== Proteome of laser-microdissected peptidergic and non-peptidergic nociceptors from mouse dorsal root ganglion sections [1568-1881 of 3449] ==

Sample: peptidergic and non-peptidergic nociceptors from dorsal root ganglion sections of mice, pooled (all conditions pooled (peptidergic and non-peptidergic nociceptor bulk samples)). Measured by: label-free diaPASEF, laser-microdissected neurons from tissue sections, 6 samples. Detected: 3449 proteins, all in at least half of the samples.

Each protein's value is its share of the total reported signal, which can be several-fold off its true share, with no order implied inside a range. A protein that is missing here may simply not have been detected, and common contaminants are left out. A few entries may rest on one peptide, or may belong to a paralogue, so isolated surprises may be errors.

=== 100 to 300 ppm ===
  Acad9
  Acsbg1
  Actn1
  Ahcyl1
  Akap12
  Ank1
  App
  Arfgap2
  Arfgef2
  Aspa
  Atl3
  Babam1
  Bdh1
  Bin1
  Btf3
  Card19
  Ccar1
  Ccdc124
  Cdr2l
  Clpx
  Cog3
  Commd3
  Cp
  Cpeb2
  Dffa
  Dip2c
  Dnajc3
  Dnajc7
  Dpm1
  Drg1
  Drg2
  Dsp
  Dynll2
  Ech1
  Efhd2
  Eif2b5
  Eif5a2
  Eps15
  Etf1
  Ezr
  Fads2
  Fam241b
  Fam3c
  Fam98b
  Fermt2
  Fsd1l
  Galnt5
  Gamt
  Gba1
  Gcn1
  Gfus
  Glce
  Gng12
  Golga3
  Gopc
  Gosr1
  Gspt1
  Hectd1
  Hmbox1
  Hnrnph2
  Hrg
  Hsd17b7
  Ilf3
  Ipo5
  Iscu
  Ist1
  Itgav
  Itgb4
  Kcmf1
  Kpna3
  Lin7c
  Lrrn1
  Lyrm4
  Macf1
  Magoh
  Mff
  Mfn2
  Mien1
  Mpst
  Mtmr6
  Mtor
  Mtpn
  Mycbp
  Myl4
  Nae1
  Ndufs8
  Nipsnap3b
  Nufip2
  Nup58
  Odr4
  Oga
  Osbpl8
  P2rx3
  Pcbp4
  Pccb
  Pcnp
  Pex5l
  Pfdn6
  Pip4k2b
  Ppm1g
  Ppp1r1c
  Ppp2r5b
  Ppp4r4
  Psma2
  Psmd9
  Ptbp1
  Pten
  Ptgr3
  Pym1
  Rabggta
  Ric8a
  Rpl37a
  Rps6ka5
  Rraga
  Ruvbl1
  Ruvbl2
  Sap18
  Sarm1
  Scg3
  Scn11a
  Sdcbp
  Sec61a1
  Sephs1
  Sh3gl2
  Srp14
  Ssb
  Stat1
  Stk24
  Stx1b
  Stx6
  Sult4a1
  Sycp1
  Tamm41
  Thy1
  Timm44
  Tmem230
  Tmod2
  Tpd52l2
  Ttc23l
  Tusc3
  Txndc17
  Uap1l1
  Ubac2
  Vps11
  Vps51
  Zc2hc1a

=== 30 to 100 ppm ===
  4931408C20Rik
  Abcb1a
  Abcb9
  Abce1
  Abcf2
  Acox3
  Actr1b
  Acyp2
  Agl
  Ank2
  Ankrd52
  Anxa3
  Aplp2
  Apmap
  Arfgef3
  Arhgap1
  Arl2
  Arpc1a
  Atad1
  Atg3
  Bag2
  Blvrb
  Bola2
  Brap
  Bzw1
  C2cd2l
  C3
  Cald1
  Camlg
  Cenpv
  Cers2
  Chmp1b1/Chmp1b2
  Cmip
  Ctsz
  Cul4b
  Cyfip2
  Deptor
  Dgke
  Dnaja3
  Ecpas
  Eloc
  Eml6
  Ergic1
  Esyt2
  Exoc4
  Fahd2a
  Fam162a
  Fam169a
  Fdft1
  Fgf13
  Fis1
  Fkbp15
  Fkbp1b
  Fry
  Gak
  Gatm
  Gbe1
  Gcc1
  Gga2
  Gga3
  Gmpr2
  Gnas
  Golgb1
  Gpr107
  Hcfc1
  Hdac2
  Hectd3
  Hmgn2
  Hsd17b8
  Hsdl1
  Htra2
  Impdh2
  Inpp4a
  Isyna1
  Jakmip1
  Kcna1
  Kcnj10
  Lifr
  Lonp1
  Luc7l2
  Mag
  Magi3
  Mettl7a1
  Mpc1
  Mprip
  Mrpl11
  Mrpl12
  Mrpl9
  Mrps34
  Mtcl1
  Myo1e
  Nagk
  Ndn
  Nek7
  Nisch
  Nudt16l1
  Nudt5
  Oxr1
  Pak1
  Palm
  Palmd
  Papln
  Parp1
  Pcca
  Pdcd6ip
  Phyhipl
  Plod3
  Pmpca
  Pmpcb
  Postn
  Ppa2
  Ppfia3
  Ppil1
  Ppp1r2
  Ppp2r5e
  Prpsap2
  Psat1
  Ptma
  Ptpn11
  Ptpn23
  Purg
  Rbbp9
  Rdh11
  Sae1
  Sec24c
  Selenof
  Septin9
  Sgtb
  Slc25a25
  Smap2
  Smarcc2
  Snrpe
  Snw1
  Son
  Spag9
  Spats2
  Spock2
  Spryd7
  Srp72
  Ssbp3
  Stam
  Stau2
  Strn
  Stxbp5
  Tars2
  Tcerg1
  Timm50
  Timm8b
  Tm9sf4
  Tmem245
  Top2b
  Trappc1
  Ttc1
  Ttll7
  Txndc5
  Ubash3b
  Ube3a
  Ube4b
  Ublcp1
  Ubxn4
  Vps25
  Vps29
  Vps33a
  Vps53
  Washc4
  Wdr77
  Wipf3
  Wrnip1